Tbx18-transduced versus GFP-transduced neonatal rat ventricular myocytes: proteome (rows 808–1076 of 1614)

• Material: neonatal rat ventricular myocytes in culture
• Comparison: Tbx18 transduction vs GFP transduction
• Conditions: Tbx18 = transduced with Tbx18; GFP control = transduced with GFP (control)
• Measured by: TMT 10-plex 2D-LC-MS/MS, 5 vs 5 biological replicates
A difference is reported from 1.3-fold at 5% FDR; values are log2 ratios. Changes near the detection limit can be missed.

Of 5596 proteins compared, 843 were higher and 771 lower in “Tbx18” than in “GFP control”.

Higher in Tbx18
Fbln1 (fibulin-1 precursor) [189011620]: +0.6; Adss (adenylosuccinate synthetase isozyme 2) [157787018]: +0.6; Cebpz (CCAAT/enhancer-binding protein zeta) [157822985]: +0.6; Mcm2 (DNA replication licensing factor MCM2) [164607175]: +0.6; Lrpap1 (alpha-2-macroglobulin receptor-associated protein precursor) [281182762]: +0.6; Cd68 (macrosialin precursor) [72255507]: +0.6; Ikbip (inhibitor of nuclear factor kappa-B kinase-interacting protein) [148539967]: +0.6; Nedd4 (E3 ubiquitin-protein ligase NEDD4) [158186672]: +0.6; Sh3bgrl3 (SH3 domain-binding glutamic acid-rich-like protein 3) [157821467]: +0.6; Plcd1 (1-phosphatidylinositol 4,5-bisphosphate phosphodiesterase delta-1) [8393981]: +0.6; Pgghg (rCG48466-like) [293344467]: +0.6; Cpq (plasma glutamate carboxypeptidase precursor) [13928880]: +0.6; Plcb3 (1-phosphatidylinositol 4,5-bisphosphate phosphodiesterase beta-3) [71894813]: +0.6; Iqgap2 (IQ motif containing GTPase activating protein 2) [293356995]: +0.6; Fmn1 (formin 1) [293346197]: +0.6; Mcm6 (DNA replication licensing factor MCM6) [158749644]: +0.6; Ncdn (neurochondrin) [139947663]: +0.6; Rps6ka1 (ribosomal protein S6 kinase alpha-1) [13592065]: +0.6; Ptpn9 (tyrosine-protein phosphatase non-receptor type 9) [61556770]: +0.6; Slc25a1 (tricarboxylate transport protein, mitochondrial precursor) [8394297]: +0.6; Wbscr22 (Williams-Beuren syndrome critical region protein 22) [293352655]: +0.6; Arhgef40 (similar to FLJ00128 protein) [109502333]: +0.6; Mettl2b (methyltransferase like 2) [157819297]: +0.6; Vcan (versican core protein isoform 2 precursor) [281604086]: +0.6; Egfr (epidermal growth factor receptor precursor) [25742617]: +0.6; Nom1 (rCG56773-like) [293346577]: +0.6; 157821523 (septin-11): +0.6; Specc1 (cytospin-B) [84781646]: +0.6.
Pnp (purine nucleoside phosphorylase) [157822819]: +0.6; Tgfb2 (transforming growth factor beta-2 precursor) [13592109]: +0.6; Epb41l2 (erythrocyte membrane protein band 4.1-like 2) [293343505]: +0.6; Rrbp1 (ribosome binding protein 1 isoform 3) [293346337]: +0.6; Eps15 (epidermal growth factor receptor substrate 15) [57164101]: +0.6; Rab3d (ras-related protein Rab-3C) [18034781]: +0.6; Rpf2 (ribosome production factor 2 homolog) [157822643]: +0.6; Heatr5a (HEAT repeat containing 5A) [293348060]: +0.6; Pwp2 (PWP2 periodic tryptophan protein homolog) [274325505]: +0.6; Serpinh1 (serpin H1 precursor) [8393057]: +0.6; Pgm2 (phosphoglucomutase-2) [157822753]: +0.6; Man2a1 (alpha-mannosidase 2) [189339241]: +0.6; Pdcd11 (programmed cell death protein 11) [158186708]: +0.6; Csad (cysteine sulfinic acid decarboxylase isoform 2) [197333796]: +0.6; Slc25a24 (calcium-binding mitochondrial carrier protein SCaMC-1) [189011598]: +0.6; Plec (plectin isoform 1d) [256221749]: +0.6; Imp3 (U3 small nucleolar ribonucleoprotein protein IMP3) [157822893]: +0.6; Gucy1a3 (guanylate cyclase soluble subunit alpha-3) [148747455]: +0.6; Pld3 (phospholipase D3) [58865906]: +0.6; Tsr1 (rCG34104-like) [293340242]: +0.6; Grb14 (growth factor receptor-bound protein 14) [13928858]: +0.6; Nop2 (putative ribosomal RNA methyltransferase NOP2) [300796393]: +0.6; Htra1 (serine protease HTRA1 precursor) [13929012]: +0.6; Plod1 (procollagen-lysine,2-oxoglutarate 5-dioxygenase 1 precursor) [16758678]: +0.6; Nsa2 (ribosome biogenesis protein NSA2 homolog) [128485562]: +0.6; Nap1l1 (nucleosome assembly protein 1-like 1) [77404363]: +0.6; Fndc3b (FAD104-like) [109466379]: +0.6; Stmn1 (stathmin) [8393696]: +0.6.
Nop14 (nucleolar protein 14) [157822351]: +0.6; Cnp (2',3'-cyclic-nucleotide 3'-phosphodiesterase) [57977323]: +0.6; Hsd17b12 (estradiol 17-beta-dehydrogenase 12) [14091750]: +0.6; Zeb2 (zinc finger E-box-binding homeobox 2) [76096338]: +0.6; Apbb1ip (amyloid beta (A4) precursor protein-binding, family B, member 1 interacting protein) [281332190]: +0.6; Eef1a1 (elongation factor 1-alpha 1) [28460696]: +0.6; Gale (UDP-glucose 4-epimerase) [162287387]: +0.6; Reep6 (receptor expression-enhancing protein 6) [61557326]: +0.6; Enpp1 (ectonucleotide pyrophosphatase/phosphodiesterase family member 1) [16758300]: +0.6; Evi5 (rCG57228-like) [293341568]: +0.6; MGC109340 (signal peptidase complex subunit 3) [66730376]: +0.6; Marcks (myristoylated alanine-rich C-kinase substrate) [293356892]: +0.6; Ecm1 (extracellular matrix protein 1 precursor) [55742713]: +0.6; Cemip (KIAA1199 protein homolog) [109462182]: +0.6; Tbl3 (transducin beta-like protein 3) [56605672]: +0.6; Cdkn1a (cyclin-dependent kinase inhibitor 1) [18158451]: +0.6; Gnai3 (guanine nucleotide-binding protein G(k) subunit alpha) [6980964]: +0.6; Slc39a6 (zinc transporter ZIP6 precursor) [67078522]: +0.6; Cd48 (CD48 antigen precursor) [20806147]: +0.6; Coro1a (coronin-1A) [18426834]: +0.6; Mcm5 (DNA replication licensing factor MCM5) [157823053]: +0.6; Anxa7 (annexin A7) [148539909]: +0.6; Fscn1 (fascin) [201066380]: +0.6; Crot (peroxisomal carnitine O-octanoyltransferase) [14010893]: +0.6; Bmp2k (BMP-2 inducible kinase) [293353031]: +0.6; Rrs1 (ribosome biogenesis regulatory protein homolog) [119226200]: +0.6; Dpt (dermatopontin precursor) [157787002]: +0.6; Nle1 (notchless protein homolog 1) [189011602]: +0.6.
Tcirg1 (V-type proton ATPase 116 kDa subunit a isoform 3) [86477162]: +0.6; Rtn1 (reticulon-1) [16758732]: +0.6; Pawr (PRKC apoptosis WT1 regulator protein) [15741228]: +0.6; Poglut1 (KTEL (Lys-Tyr-Glu-Leu) containing 1 precursor) [281332155]: +0.6; Col14a1 (collagen alpha-1(XIV) chain precursor) [194474004]: +0.6; Fndc3a (fibronectin type III domain containing 3a) [157822331]: +0.6; Rrp7a (ribosomal RNA-processing protein 7 homolog A) [194474082]: +0.6; Htatip2 (oxidoreductase HTATIP2) [157820187]: +0.6; Amdhd2 (putative N-acetylglucosamine-6-phosphate deacetylase) [168823437]: +0.6; Capn1 (calpain-1 catalytic subunit) [9506461]: +0.6; Aip (AH receptor-interacting protein) [58332282]: +0.6; Col18a1 (collagen, type XVIII, alpha 1 precursor) [309319796]: +0.6; Fah (fumarylacetoacetase) [8393349]: +0.6; Psat1 (phosphoserine aminotransferase) [61889115]: +0.6; Nucb2 (nucleobindin-2 precursor) [11072106]: +0.6; Dapk3 (death-associated protein kinase 3) [11968142]: +0.6; Cacybp (calcyclin-binding protein) [51948388]: +0.6; Rbms2 (RNA-binding motif, single-stranded-interacting protein 2) [70794782]: +0.6; Rasa3 (ras GTPase-activating protein 3) [115432015]: +0.6; Tacc1 (transforming, acidic coiled-coil containing protein 1) [52486747]: +0.6; LOC680835 (rCG64568-like) [293349649]: +0.6; Tram1 (translocating chain-associated membrane protein 1) [56090237]: +0.5; Wdr19 (WD repeat-containing protein 19) [330340430]: +0.5; Wdr3 (WD repeat-containing protein 3) [157819045]: +0.5; Ppl (periplakin) [157818431]: +0.5; Arl6ip1 (ADP-ribosylation factor-like protein 6-interacting protein 1) [38454218]: +0.5; Sorcs2 (VPS10 domain receptor protein SORCS 2 precursor) [170014691]: +0.5; Plod3 (procollagen-lysine,2-oxoglutarate 5-dioxygenase 3 precursor) [128485638]: +0.5.
Pon2 (serum paraoxonase/arylesterase 2) [61556888]: +0.5; Ephx1 (epoxide hydrolase 1 isoform 2 precursor) [77539448]: +0.5; Casp3 (caspase-3) [6978605]: +0.5; Mettl7a (methyltransferase-like protein 7A) [82654202]: +0.5; Hm13 (histocompatibility 13) [157823209]: +0.5; Gng10 (guanine nucleotide-binding protein G(I)/G(S)/G(O) subunit gamma-10) [59710099]: +0.5; Pfn2 (profilin-2) [13540707]: +0.5; Fam91a1 (uncharacterized protein LOC689997) [189027084]: +0.5; Ttc39b (tetratricopeptide repeat protein 39B) [157820933]: +0.5; Naglu (alpha-N-acetylglucosaminidase) [293351854]: +0.5; Asl (argininosuccinate lyase) [31377525]: +0.5; LOC100364062 (M2 pyruvate kinase-like isoform 1) [62665891]: +0.5; Ptbp3 (polypyrimidine tract-binding protein 3) [13786186]: +0.5; Prcp (lysosomal Pro-X carboxypeptidase precursor) [166064014]: +0.5; 293342417 (mKIAA0992 protein-like): +0.5; Ccdc102a (coiled-coil domain-containing protein 102A) [157823107]: +0.5; Fnbp1l (formin-binding protein 1-like) [88853835]: +0.5; Lgals1 (galectin-1) [9845261]: +0.5; Acta1 (actin, alpha skeletal muscle) [9506371]: +0.5; Ifi30 (gamma-interferon-inducible lysosomal thiol reductase precursor) [71795648]: +0.5; Anapc11 (anaphase-promoting complex subunit 11) [186910259]: +0.5; Nid1 (nidogen-1) [109505096]: +0.5.

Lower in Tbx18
Tmem135 (transmembrane protein 135) [62078521]: -0.5; Plcb4 (1-phosphatidylinositol 4,5-bisphosphate phosphodiesterase beta-4) [13242241]: -0.5; Pcmt1 (protein-L-isoaspartate(D-aspartate) O-methyltransferase) [56961640]: -0.5; Hmbs (porphobilinogen deaminase) [78214363]: -0.5; Cat (catalase) [6978607]: -0.5; Clasp1 (cytoplasmic linker associated protein 1) [293341288]: -0.5; Mrpl12 (39S ribosomal protein L12, mitochondrial) [71361655]: -0.5; Ndufs5 (NADH dehydrogenase [ubiquinone] iron-sulfur protein 5) [72086149]: -0.5; Sgca (alpha-sarcoglycan precursor) [157823585]: -0.5; Slirp (SRA stem-loop-interacting RNA-binding protein, mitochondrial) [157824057]: -0.5; Sgcb (sarcoglycan, beta (dystrophin-associated glycoprotein)) [293341681]: -0.5; Hbb (hemoglobin subunit beta-1) [17985949]: -0.5; Hdgfrp3 (hepatoma-derived growth factor-related protein 3) [21955178]: -0.5; Dpf3 (D4, zinc and double PHD fingers, family 3) [293348180]: -0.5; Etfa (electron transfer flavoprotein subunit alpha, mitochondrial) [57527204]: -0.5.
Dut (deoxyuridine 5'-triphosphate nucleotidohydrolase isoform 1) [16758374]: -0.5; Shb (src homology 2 domain-containing transforming protein B-like) [293347354]: -0.5; Atp5i (ATP synthase subunit e, mitochondrial) [17978459]: -0.5; Pnkd (myofibrillogenesis regulator 1 isoform 1) [197927180]: -0.5; Prkar2a (cAMP-dependent protein kinase type II-alpha regulatory subunit) [29789096]: -0.5; Cox16 (COX16 cytochrome c oxidase assembly homolog) [253683439]: -0.5; Cs (citrate synthase, mitochondrial precursor) [18543177]: -0.5; Grpel1 (grpE protein homolog 1, mitochondrial precursor) [13324704]: -0.5; Etfb (electron transfer flavoprotein subunit beta) [51948412]: -0.5; Tcaim (tolerance-associated gene 1) [161016927]: -0.5; Klhl31 (kelch-like protein 31) [157823427]: -0.5; Mrrf (ribosome-recycling factor, mitochondrial precursor) [56605784]: -0.5; Mdh2 (malate dehydrogenase, mitochondrial precursor) [42476181]: -0.5; Slc4a4 (electrogenic sodium bicarbonate cotransporter 1) [16758164]: -0.5; Bpnt1 (3'(2'),5'-bisphosphate nucleotidase 1) [25282455]: -0.5.
Bag2 (BAG family molecular chaperone regulator 2) [189491875]: -0.5; Nmnat1 (nicotinamide mononucleotide adenylyltransferase 1) [117935062]: -0.5; Scamp1 (secretory carrier-associated membrane protein 1) [158749626]: -0.5; Pgp (phosphoglycolate phosphatase) [281332119]: -0.5; Rnf167 (E3 ubiquitin-protein ligase RNF167 precursor) [56605798]: -0.5; Tln2 (similar to talin 2 isoform 3) [293349323]: -0.5; Gys1 (glycogen [starch] synthase, muscle) [157823922]: -0.5; Trim72 (tripartite motif-containing protein 72) [117940031]: -0.5; Plpp3 (lipid phosphate phosphohydrolase 3) [48675867]: -0.5; Cux1 (cut-like homeobox 1) [293352505]: -0.5; Osbp (oxysterol-binding protein 1) [157821663]: -0.5; LOC690000 (RIKEN cDNA 1600014C10-like isoform 2) [109458608]: -0.5; Hibch (3-hydroxyisobutyryl-CoA hydrolase, mitochondrial) [61556993]: -0.5; Twf2 (twinfilin-2) [207028435]: -0.5; Pde4d (cAMP-specific 3',5'-cyclic phosphodiesterase 4D isoform 5) [8393932]: -0.5.
Khdrbs3 (KH domain-containing, RNA-binding, signal transduction-associated protein 3) [11560055]: -0.5; Lrrc20 (leucine-rich repeat-containing protein 20) [157821393]: -0.5; Slc25a3 (phosphate carrier protein, mitochondrial precursor) [20806141]: -0.5; Prtfdc1 (phosphoribosyltransferase domain-containing protein 1) [157817282]: -0.5; Sgcd (delta-sarcoglycan isoform b) [198386317]: -0.5; RGD1303003 (ES1 protein homolog, mitochondrial precursor) [51948422]: -0.5; Hagh (hydroxyacylglutathione hydrolase, mitochondrial precursor) [315630402]: -0.5; Pibf1 (progesterone-induced blocking factor 1) [109502801]: -0.5; Immt (mitochondrial inner membrane protein) [77917546]: -0.5; Sh3glb1 (endophilin-B1) [58865428]: -0.5; Crip2 (cysteine-rich protein 2) [11968068]: -0.5; Adam19 (ADAM metallopeptidase domain 19 precursor) [237681071]: -0.5; Gtpbp3 (tRNA modification GTPase GTPBP3, mitochondrial precursor) [58865408]: -0.5; Cyb5b (cytochrome b5 type B precursor) [13399338]: -0.5; Kalrn (kalirin) [295054252]: -0.5.
Txnip (thioredoxin-interacting protein) [56912221]: -0.5; Fam192a (protein FAM192A) [62078757]: -0.5; Mrpl16 (39S ribosomal protein L16, mitochondrial precursor) [57526966]: -0.5; Mrpl13 (39S ribosomal protein L13, mitochondrial) [55741549]: -0.5; Hacd1 (protein-tyrosine phosphatase-like member A) [155369684]: -0.5; Mrps21 (28S ribosomal protein S21, mitochondrial) [186910247]: -0.5; Pex12 (peroxisome assembly protein 12) [16758802]: -0.5; Pcca (propionyl-CoA carboxylase alpha chain, mitochondrial) [158303308]: -0.5; As3mt (arsenite methyltransferase) [18376837]: -0.5; Mrpl40 (39S ribosomal protein L40, mitochondrial precursor) [67846004]: -0.5; Mrps14 (28S ribosomal protein S14, mitochondrial) [157787000]: -0.5; Tex2 (testis expressed 2 isoform 4) [109492077]: -0.5; Prkar1a (cAMP-dependent protein kinase type I-alpha regulatory subunit) [6981396]: -0.5; Mrpl58 (peptidyl-tRNA hydrolase ICT1, mitochondrial precursor) [300793799]: -0.5; Mrps31 (28S ribosomal protein S31, mitochondrial) [157824010]: -0.5.
Fyco1 (FYVE and coiled-coil domain-containing protein 1) [157819121]: -0.5; Magi1 (membrane-associated guanylate kinase, WW and PDZ domain-containing protein 1) [71795664]: -0.5; Surf1 (surfeit locus protein 1) [25453376]: -0.5; Rab11b (ras-related protein Rab-11B) [14249144]: -0.5; Gmpr2 (GMP reductase 2) [61556758]: -0.5; Fam210a (protein FAM210A) [56090371]: -0.5; Epdr1 (mammalian ependymin-related protein 1 precursor) [56090361]: -0.5; Mkl2 (rCG49754-like) [109489571]: -0.5; Acot2 (acyl-coenzyme A thioesterase 2, mitochondrial) [48675862]: -0.5; Smyd1 (SET and MYND domain-containing protein 1) [157819445]: -0.5; Rhot1 (mitochondrial Rho GTPase 1) [157819711]: -0.5; Sgcg (gamma-sarcoglycan) [55741776]: -0.5; Arpc1a (actin-related protein 2/3 complex subunit 1A) [13592137]: -0.5; 110189670 (NADH dehydrogenase subunit 3 (mitochondrion)): -0.5; Tprkb (TP53RK-binding protein) [62422579]: -0.5.
Pcyt1a (choline-phosphate cytidylyltransferase A) [53828922]: -0.5; mrpl11 (39S ribosomal protein L11, mitochondrial) [55742212]: -0.5; Ndufv2 (NADH dehydrogenase [ubiquinone] flavoprotein 2, mitochondrial precursor) [51092268]: -0.5; Suclg1 (succinyl-CoA ligase) [139948224]: -0.5; Mrpl15 (39S ribosomal protein L15, mitochondrial) [157820215]: -0.5; Nhlrc2 (NHL repeat-containing protein 2) [157818439]: -0.5; Gsta4 (glutathione S-transferase alpha-4) [157820217]: -0.5; Nceh1 (neutral cholesterol ester hydrolase 1) [189011606]: -0.5; Npepl1 (probable aminopeptidase NPEPL1) [157823323]: -0.5; Tbc1d4 (TBC1 domain family, member 4-like isoform 3) [293342242]: -0.5; Armt1 (UPF0364 protein C6orf211 homolog) [62945250]: -0.5; Rere (arginine-glutamic acid dipeptide repeats protein) [158341662]: -0.5; Sucla2 (succinyl-CoA ligase) [158749584]: -0.5; Tep1 (telomerase protein component 1) [12018250]: -0.5; Slc25a4 (ADP/ATP translocase 1) [32189355]: -0.5.
Mrpl32 (39S ribosomal protein L32, mitochondrial precursor) [157820155]: -0.5; Qrsl1 (glutamyl-tRNA(Gln) amidotransferase subunit A, mitochondrial) [62078799]: -0.5; Wbp2 (WW domain-binding protein 2) [20376818]: -0.5; Eya4 (eyes absent homolog 4 (Drosophila) isoform 7) [293343524]: -0.5; Tgm2 (protein-glutamine gamma-glutamyltransferase 2) [42476287]: -0.5; Nt5c3b (cytosolic 5-nucleotidase III-like protein-like) [293340456]: -0.5; Mrpl33 (mitochondrial ribosomal protein L33-like) [293347930]: -0.5; Ndufb8 (NADH dehydrogenase [ubiquinone] 1 beta subcomplex subunit 8, mitochondrial) [157822261]: -0.5; Lzic (protein LZIC) [61557405]: -0.5; Adprhl1 ([Protein ADP-ribosylarginine] hydrolase-like protein 1) [61556810]: -0.5; Mrpl51 (39S ribosomal protein L51, mitochondrial) [157820005]: -0.5; Ghr (growth hormone receptor precursor) [8393434]: -0.5; Bin3 (bridging integrator 3) [61557221]: -0.5; Mtfp1 (mitochondrial 18 kDa protein) [55741522]: -0.5; Pdhb (pyruvate dehydrogenase E1 component subunit beta, mitochondrial precursor) [56090293]: -0.5.
Pik3ip1 (phosphoinositide-3-kinase-interacting protein 1 precursor) [62945262]: -0.5; Sqstm1 (sequestosome-1 isoform 1) [31581536]: -0.5; Atp5h (ATP synthase subunit d, mitochondrial) [9506411]: -0.5; Sat2 (diamine acetyltransferase 2) [157818817]: -0.5; Cds2 (phosphatidate cytidylyltransferase 2) [16758454]: -0.5; Mrpl47 (39S ribosomal protein L47, mitochondrial) [81295383]: -0.5; Idh3a (isocitrate dehydrogenase) [16758446]: -0.5; Cep350 (centrosome-associated protein 350) [293352791]: -0.5; Scp2 (non-specific lipid-transfer protein) [50356003]: -0.5; Fhod3 (formin homology 2 domain containing 3-like) [293342989]: -0.5; Anp32e (acidic leucine-rich nuclear phosphoprotein 32 family member E) [61557269]: -0.5; Mrpl27 (39S ribosomal protein L27, mitochondrial) [157786672]: -0.5; Cox7a2 (cytochrome c oxidase subunit 7A2, mitochondrial precursor) [11968072]: -0.5; Gyg1 (glycogenin-1) [13591969]: -0.5; Prkag1 (5'-AMP-activated protein kinase subunit gamma-1) [6981392]: -0.5.